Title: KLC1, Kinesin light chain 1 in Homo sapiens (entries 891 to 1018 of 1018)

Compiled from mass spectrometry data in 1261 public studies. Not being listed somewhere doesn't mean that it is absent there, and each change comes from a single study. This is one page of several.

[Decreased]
gefitinib-resistant HCC827/GR vs parental HCC827 — human HCC827 lung adenocarcinoma cells — 2× (n=3)
iPSC 201B7 vs parental dermal fibroblasts — human induced pluripotent stem cells 201B7 vs human dermal fibroblasts HDF1388 in culture — 4.1× (n=3)
aneurysm tissue without thrombus vs control aorta — infrarenal abdominal aorta tissue from human adults — 2.4× (n=5)
day 7 of differentiation vs day 0 iPSCs — human Ff-I01 iPSCs differentiated into hepatocyte-like cells in 2D culture — 1.4× (n=3)
day 11 of differentiation vs day 0 iPSCs — human Ff-I01 iPSCs differentiated into hepatocyte-like cells in 2D culture — 1.6× (n=3)
day 13 of differentiation vs day 0 iPSCs — human Ff-I01 iPSCs differentiated into hepatocyte-like cells in 2D culture — 2.1× (n=3)
day 17 of differentiation vs day 0 iPSCs — human Ff-I01 iPSCs differentiated into hepatocyte-like cells in 2D culture — 2.9× (n=2)
day 21 of differentiation vs day 0 iPSCs — human Ff-I01 iPSCs differentiated into hepatocyte-like cells in 2D culture — 1.7× (n=3)
basal-out suspension culture vs Matrigel culture, both in differentiation medium for 6 days — human jejunal enteroids derived from adult stem cells — 2× (n=4)
apical-out suspension culture vs Matrigel culture, both in differentiation medium for 6 days — human jejunal enteroids derived from adult stem cells — 2.8× (n=4)
co-culture with neural progenitor cells vs spheroids alone — human MCF-7 breast cancer cells FACS-sorted from 3D spheroids — 1.4× (n=4)
tamoxifen-resistant (TAMR) cells with 4-hydroxytamoxifen vs parental cells in normal medium — human MCF7 breast cancer cells — 1.8× (n=3)
formalin-fixed paraffin-embedded vs fresh frozen preservation — WHO grade I meningioma tumour tissue from patients — 1.9× (n=8)
5 uM brequinar (24 h) vs DMSO — human PaTu-8902 pancreatic cancer cells — 1.5× (n=3)
500 nM brequinar (7 days) vs DMSO — human PaTu-8902 pancreatic cancer cells — 1.9× (n=3)
5 uM brequinar (7 days) vs DMSO — human PaTu-8902 pancreatic cancer cells — 1.8× (n=3)
FB23-2 (8 µM, 24 h) vs DMSO — patient-derived SU-DIPGXIII diffuse midline glioma cells — 4.7× (n=3)

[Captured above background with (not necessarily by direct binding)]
FLAG-SPSB1 pull-down vs empty vector pull-down — anti-FLAG pull-downs from human 293FT cells — 39× (n=4)
mycBirA*-Rab11a vs mycBirA* alone — streptavidin pull-downs from human A2780 ovarian cancer cells expressing mycBirA* — 2.6× (n=4)
HA-SARS-CoV-2 ORF3 pull-down vs control pull-down — anti-HA pull-downs from human A549 cells expressing HA-tagged viral proteins — 2.6× (n=4)
IL-12alpha co-IP vs empty vector, both UV-irradiated — co-immunoprecipitates from transfected human cells — 3× (n=3)
IL-23alpha co-IP vs empty vector, both UV-irradiated — co-immunoprecipitates from transfected human cells — 3.6× (n=3)
APEX-KCNK3 pull-down vs YFP or empty-vector control — streptavidin pull-downs of biotinylated proteins from human cells expressing APEX constructs — quantified only in APEX-KCNK3 (n=3)
biotin labeling vs no biotin, both after bafilomycin A1 pretreatment — streptavidin pull-downs from human cells expressing miniTurbo-OPTN-GFP — 4.4× (n=4)
ADAR1 p150 EAA mutant bait vs GFP control bait, no interferon — tagged-bait pull-downs from human Flp-In T-REx 293 cells — 4.5× (n=3)
anti-Protrudin immunoprecipitation vs no-antibody control — immunoprecipitates from DSP-crosslinked human HCT116 cells — 2.8× (n=3)
BirA*-FLAG-HDLBP induced (doxycycline) vs uninduced, both with biotin — streptavidin pull-downs of biotinylated proteins from human HEK293 Flp-In T-REx cells carrying BirA*-FLAG-HDLBP — quantified only in HDLBP BioID (n=2)
RNPS1 RRM-TurboID vs NLS-TurboID control — streptavidin pull-downs of biotinylated proteins from human HEK293 Flp-In T-REx cells expressing FLAG-TurboID constructs — quantified only in RNPS1 RRM (n=4)
APEX2-CFTR WT pull-down vs non-transfected cells — streptavidin pull-downs of biotinylated proteins from human HEK293 cells — quantified only in APEX2-CFTR WT (n=3)
TurboID-SCAPER pull-down vs untagged cells, both with combretastatin A4 — streptavidin pull-downs of biotinylated proteins from human Flp-In T-REx HEK293 cells — 2.4× (n=2)
APEX2-ULK1 vs APEX2 alone, both with non-targeting siRNA — APEX2 proximity-labelling streptavidin pull-downs from human HEK293 Flp-In T-REx cells — 4.7× (n=3)
BirA*-LSD1 pull-down vs BirA*-NLS — streptavidin pull-downs from human HEK293T cells transiently expressing BirA* fusion proteins — 3.7× (n=3)
HDAC1-BirA* pull-down vs BirA*-NLS — streptavidin pull-downs from human HEK293T cells transiently expressing BirA* fusion proteins — 5.3× (n=3)
BirA*-CoREST1 pull-down vs BirA*-NLS — streptavidin pull-downs from human HEK293T cells transiently expressing BirA* fusion proteins — 2.9× (n=3)
BirA*-PHF21A pull-down vs BirA*-NLS — streptavidin pull-downs from human HEK293T cells transiently expressing BirA* fusion proteins — 3.3× (n=3)
APEX2-SEC13 vs APEX2 alone, in parental cells — human 293T cells expressing APEX2 alone or APEX2-tagged ER exit site components — quantified only in PAR SEC13 (n=4)
APEX2-SEC23B vs APEX2 alone, in parental cells — human 293T cells expressing APEX2 alone or APEX2-tagged ER exit site components — quantified only in PAR SEC23B (n=4)
APEX2-SEC24A vs APEX2 alone, in parental cells — human 293T cells expressing APEX2 alone or APEX2-tagged ER exit site components — quantified only in PAR SEC24A (n=4)
APEX2-SEC12 vs APEX2 alone, in TECPR2 mutant cells — human 293T cells expressing APEX2 alone or APEX2-tagged ER exit site components — quantified only in MUT SEC12 (n=4); this study has 4 more such comparisons
MCP-HSF1-VIRF2 pull-down vs unfused MCP pull-down — anti-FLAG pull-downs from human HEK293T cells expressing dCas9 and a CXCR4-targeting gRNA — 6.7× (n=4)
MCP-VIRF2-HSF1 pull-down vs unfused MCP pull-down — anti-FLAG pull-downs from human HEK293T cells expressing dCas9 and a CXCR4-targeting gRNA — 5.5× (n=4)
MCP-MLLx3-HSF1 pull-down vs unfused MCP pull-down — anti-FLAG pull-downs from human HEK293T cells expressing dCas9 and a CXCR4-targeting gRNA — 5× (n=4)
MCP-HSF1-BEL1 pull-down vs unfused MCP pull-down — anti-FLAG pull-downs from human HEK293T cells expressing dCas9 and a CXCR4-targeting gRNA — 3.8× (n=4); this study has 4 more such comparisons
anti-EZH2 pull-down vs IgG control — immunoprecipitates from human IGR37 melanoma cells — quantified only in EZH2 IP (n=3)
AS25 monobody pull-down vs HA4 Y87A control monobody pull-down — streptavidin pull-downs with biotinylated monobodies from human K562 cell lysate — 6.1× (n=3)
anti-EZH2 pull-down vs IgG control — immunoprecipitates from human LM MEL45 melanoma cells — quantified only in EZH2 IP (n=3)
BirA-TAZ pull-down vs BirA empty — streptavidin BioID pull-downs from human LX-2 hepatic stellate cells — 4.2× (n=3)
IFNAR2-TurboID vs Lyn11-GFP-TurboID, no IFN-α2 — streptavidin pull-downs of biotinylated proteins from human MRC-5/hTERT lung fibroblasts expressing TurboID fusions — 26× (n=3)
IFNAR2-TurboID vs Lyn11-GFP-TurboID, both with IFN-α2 for 60 min — streptavidin pull-downs of biotinylated proteins from human MRC-5/hTERT lung fibroblasts expressing TurboID fusions — 2.4× (n=3)
STAT2-TurboID vs TurboID-GFP, both with IFN-α2 for 120 min — streptavidin pull-downs of biotinylated proteins from human MRC-5/hTERT lung fibroblasts expressing TurboID fusions — 5.9× (n=3)
BirA-KINDLIN3 vs wild type, both with biotin — streptavidin pull-downs from human NB4 promyelocytic leukemia cells differentiated with ATRA for 7 days — quantified only in BirA-KINDLIN3 + biotin (n=3)
BirA-KINDLIN3 vs wild type, both without added biotin — streptavidin pull-downs from human NB4 promyelocytic leukemia cells differentiated with ATRA for 7 days — quantified only in BirA-KINDLIN3 no biotin (n=3)
BirA*-KRasG12V pull-down vs BirA* alone, cells on plastic dishes — streptavidin pull-downs from a human pancreatic cell line (KP4, Suit-2 or h6c7) expressing BirA* constructs — 4.1× (n=3)
TurboID-TRIM52 pull-down vs TurboID-EGFP pull-down, both untreated — streptavidin pull-downs of biotinylated proteins from human RKO cells expressing TurboID-TRIM52 vs streptavidin pull-downs of biotinylated proteins from human RKO cells expressing TurboID-EGFP — 3.5× (n=3)
APEX2-CCNF biotinylation with biotin-phenol vs without biotin-phenol — streptavidin pull-downs from human SH-SY5Y cells stably expressing myc-APEX2-CCNF — 2.5× (n=3)
APEX2-ULK1 wild type vs APEX2 alone, both tethered to mitochondria — APEX2 proximity-labelling streptavidin pull-downs from human U2OS Flp-In T-REx cells expressing mitochondria-anchored FRB-FIS1 — 4.4× (n=3)

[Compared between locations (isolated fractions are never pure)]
embryonal carcinoma cells vs foreskin fibroblasts — Homo sapiens — 1.6× lower (n=3)
CAF secretome vs colorectal cancer cell secretome — Homo sapiens culture medium — 1.3× higher (n=9)
membrane/organelle fraction vs cytosol, resting cells — Homo sapiens CD4+ T cells — 1.7× lower (n=3)
isolated cerebral vessels vs bulk cortical tissue — cortical brain tissue of healthy adult humans — 3.7× lower (n=4)
DCX-YFP positive vs negative cells, time point 2 — FACS-sorted cells from human cerebral organoids carrying a DCX-YFP reporter — 5.6× higher (n=3)
cortical plate vs ventricular zone — microdissected layers of human developing neocortex — 2.3× higher (n=4, technical repeats)
nucleus vs cytoplasm in mock-infected cells — Homo sapiens cultured cells — 3.1× lower (n=4)
supermeres vs extracellular vesicle pellet, 3D culture — conditioned medium of human DiFi colorectal cancer cells — quantified only in EV pellet 3D (n=3)
fibroblastic foci vs IPF alveoli — laser-capture microdissected formalin-fixed lung tissue from humans — 2.2× higher (n=12)
foreskin fibroblasts vs H9 embryonic stem cells — Homo sapiens — 1.9× higher (n=3)
foreskin fibroblasts vs HS980 embryonic stem cells — Homo sapiens — 1.8× higher (n=3)
nuclear vs cytoplasmic fraction, mock-infected — Homo sapiens foreskin fibroblasts — 3.3× lower (n=3)
immortalized HCMEC/D3 cells vs primary HBMVEC — Homo sapiens — 1.8× lower (n=3)
nuclear fraction vs cytoplasmic fraction — Homo sapiens HEK293F cells — 3× lower (n=4)
microsomes vs cell lysate — human HEK293T cells expressing cleavable epitope-tagged REEP5 — 1.6× lower (n=3)
microsomes vs cell lysate — human HEK293T cells expressing cleavable epitope-tagged SEC61b — 1.4× lower (n=3)
HUVECs vs iPSCs — Homo sapiens — 2.7× higher (n=3)
neurites vs somata, wild-type ZNF804A — Homo sapiens iPSC-derived cortical neurons — 1.6× higher (n=5)
KURAMOCHI vs OVSAHO cells — Homo sapiens — 1.8× higher (n=6)
monocytes vs CD8+ T cells — Homo sapiens — 1.5× higher (n=4)
nucleus vs whole cell input — human neural stem cells — 2.4× lower (n=4)
nucleus vs cytosol — human neural stem cells — 2.7× lower (n=4)
hSYN1::dTomato+ neurons vs SOX2::EGFP+ progenitors at day 40 — Homo sapiens — 1.7× higher (n=3)
hSYN1::dTomato+ neurons vs SOX2::EGFP+ progenitors at day 60 — Homo sapiens — 1.5× higher (n=3)
hSYN1::dTomato+ neurons vs SOX2::EGFP+ progenitors at day 90 — Homo sapiens — 1.4× higher (n=3)
hSYN1::dTomato+ neurons vs SOX2::EGFP+ progenitors at day 120 — Homo sapiens — 1.6× higher (n=3)
islets vs exocrine tissue, non-pregnant — Homo sapiens — 1.7× higher (n=6)
stroma vs tumor epithelium — Homo sapiens — 2.1× higher (n=15)
PC3 vs 22RV1 cells, both vehicle controls in full medium — Homo sapiens — 1.5× higher (n=2)

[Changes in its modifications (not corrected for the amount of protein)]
K321 acetylation (Q07866): HDAC3 knockout with catalytically inactive HDAC3 vs wild type — human HAP1 cells — 1.5× lower (n=3)
S162 phosphorylation (Q07866): SARS-CoV-2 infection (24 h) vs mock — human A549-ACE2 cells — 3.7× higher (n=3)
S162 phosphorylation (Q07866): Salmonella infection (2 h) vs uninfected — human HCT116 cells — 1.8× higher (n=3)
S162 phosphorylation (Q07866): 4 days vs 0 min of differentiation — human pluripotent stem cells differentiating into cerebral organoids — 1.7× higher (n=4)
S162 phosphorylation (Q07866): 8 days vs 0 min of differentiation — human pluripotent stem cells differentiating into cerebral organoids — 6.9× higher (n=4)
S162 phosphorylation (Q07866): MRTX1257 (72 h) vs DMSO — human SW837 colorectal cancer cells — 1.5× lower (n=4)
S460 phosphorylation (Q07866): hypoxia and glucose deprivation vs normoxia and glucose-replete — human 5637 bladder cancer cells — 2.3× lower (n=3)
S460 phosphorylation (Q07866): vvDD-IL2 vaccinia virus infection vs mock — human PANC-1 pancreatic carcinoma cells — 1.7× lower (n=4)
S460 phosphorylation (Q07866): DYRK1A(WT)-SFB overexpression vs parental — human RPE-1 retinal pigment epithelial cells — 1.9× lower (n=4)
S460 phosphorylation (Q07866): kinase-dead DYRK1A(K188R)-SFB vs wild-type DYRK1A-SFB overexpression — human RPE-1 retinal pigment epithelial cells — 2.7× higher (n=4)
S460 phosphorylation (Q07866): LB-100 (4 µM, 12 h) vs untreated — human SW-480 colorectal adenocarcinoma cells — 2.3× higher (n=4)
S460 phosphorylation (Q07866): MRTX1257 (72 h) vs DMSO — human SW837 colorectal cancer cells — 1.5× lower (n=4)
S460 phosphorylation (Q07866): hypoxia and glucose deprivation vs normoxia and glucose-replete — human T24 bladder cancer cells — 2.8× lower (n=3)
S521 phosphorylation (Q07866): SARS-CoV-2 infection (24 h) vs mock — human A549-ACE2 cells — 1.6× lower (n=3)
S521 phosphorylation (Q07866): 30 min anti-IgM stimulation vs unstimulated, both with DMSO solvent — human BL-2 Burkitt lymphoma cells — 1.9× lower (n=2)
S521 phosphorylation (Q07866): CRP-XL (10 µg/ml, 5 min) vs resting — washed blood platelets from healthy adult volunteers — 1.6× lower (n=5)
S521 phosphorylation (Q07866): monkeypox virus infection (12 h) vs mock — human foreskin fibroblast HFF-1 cells — 1.8× higher (n=5)
S521 phosphorylation (Q07866): monkeypox virus infection (24 h) vs mock — human foreskin fibroblast HFF-1 cells — 3× higher (n=5)
S521 phosphorylation (Q07866): activation for 15 min vs unstimulated — human Jurkat T cells — 1.6× lower (n=3)
S521 phosphorylation (Q07866): activation for 6 h vs unstimulated — human Jurkat T cells — 2.6× lower (n=3)
S521 phosphorylation (Q07866): activation for 18 h vs unstimulated — human Jurkat T cells — 2.5× lower (n=3)
S521 phosphorylation (Q07866): SCF (30 min) vs untreated — human skin-derived mast cells cultured from skin — quantified only in SCF 30 min (n=3)
S521 phosphorylation (Q07866): SCF (30 min) vs untreated — human skin-derived mast cells cultured from foreskin tissue — quantified only in SCF 30 min (n=3)
S521 phosphorylation (Q07866): 8 days vs 0 min of differentiation — human pluripotent stem cells differentiating into cerebral organoids — 1.7× higher (n=4)
S521 and/or S524 phosphorylation (Q07866): IGF-1 (10 nM, 15 min) vs unstimulated — human SH-SY5Y neuroblastoma cells, serum-starved for 4 h — 1.5× lower (n=6)
S524 phosphorylation (Q07866): SARS-CoV-2 infection (24 h) vs mock — human A549-ACE2 cells — 1.6× lower (n=3)
S524 phosphorylation (Q07866): 30 min anti-IgM stimulation vs unstimulated, both with DMSO solvent — human BL-2 Burkitt lymphoma cells — 1.5× lower (n=2)
S524 phosphorylation (Q07866): 10% serum (10 min) vs untreated — human cardiac myocytes (HCM) in culture — 2.9× lower (n=4)
S524 phosphorylation (Q07866): MRTX1257 (24 h) vs DMSO — human NCI-H358 lung cancer cells — 1.6× lower (n=4)
S524 phosphorylation (Q07866): monkeypox virus infection (24 h) vs mock — human foreskin fibroblast HFF-1 cells — 3× higher (n=5)
S524 phosphorylation (Q07866): activation for 6 h vs unstimulated — human Jurkat T cells — 3× lower (n=3)
S524 phosphorylation (Q07866): activation for 18 h vs unstimulated — human Jurkat T cells — 3.1× lower (n=3)
S524 phosphorylation (Q07866): 10% serum (10 min) vs untreated — human ML-1 cells — 1.9× lower (n=4)
S524 phosphorylation (Q07866): vvDD-IL2 vaccinia virus infection vs mock — human PANC-1 pancreatic carcinoma cells — 1.5× higher (n=4)
S524 phosphorylation (Q07866): okadaic acid vs untreated — human retinal pigment epithelial cells — 1.6× higher (n=3)
S524 phosphorylation (Q07866): DYRK1B-SFB overexpression (doxycycline, 36 h) vs DYRK1B control line — human RPE1 epithelial cells — 1.4× higher (n=2)
S524 phosphorylation (Q07866): kinase-dead DYRK1A(K188R)-SFB vs wild-type DYRK1A-SFB overexpression — human RPE-1 retinal pigment epithelial cells — 1.4× higher (n=4)
S524 phosphorylation (Q07866): 8 days vs 0 min of differentiation — human pluripotent stem cells differentiating into cerebral organoids — 1.7× higher (n=4)
S524 phosphorylation (Q07866): LB-100 (4 µM, 12 h) vs untreated — human SW-480 colorectal adenocarcinoma cells — 1.9× higher (n=4)
S524 phosphorylation (Q07866): BYL719-resistant pools vs parental sensitive cells — human T47D breast cancer cells — 7.8× lower (n=3)
S524 phosphorylation (Q07866): 10 µM L41 (72 h) vs untreated — human U251 glioblastoma cells — 1.7× higher (n=4)
T462 phosphorylation (Q07866): vvDD-IL2 vaccinia virus infection vs mock — human PANC-1 pancreatic carcinoma cells — 1.4× lower (n=4)
Y360 phosphotyrosine (Q07866): ETC-159 (56 h) vs vehicle — orthotopic xenograft tumours of human HPAF-II pancreatic cancer cells in NSG mice — 1.8× higher (n=5)